**PADG_04100 (Clathrin heavy chain), Paracoccidioides brasiliensis [C1GA14]**

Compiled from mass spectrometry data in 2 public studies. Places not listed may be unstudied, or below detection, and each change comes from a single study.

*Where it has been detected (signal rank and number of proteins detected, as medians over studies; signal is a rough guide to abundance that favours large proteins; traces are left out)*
• cultured cells: no. 410 of 1800 (1 study)
• yeast cells: no. 430 of 1200 (1 study)

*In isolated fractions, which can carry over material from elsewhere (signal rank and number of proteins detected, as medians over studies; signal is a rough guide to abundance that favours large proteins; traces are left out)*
• cultured cells, extracellular vesicles: no. 120 of 660 (1 study)